Danio rerio osbpl8 (Oxysterol-binding protein) [A0A8M9Q0X9]

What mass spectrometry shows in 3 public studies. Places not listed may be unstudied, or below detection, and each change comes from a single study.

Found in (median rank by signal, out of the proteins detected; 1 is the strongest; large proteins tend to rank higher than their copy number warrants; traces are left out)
sperm  no. 1000 of 4700 (1 study)
embryo  no. 4400 of 7700 (1 study)
larva  no. 3900 of 6000 (1 study)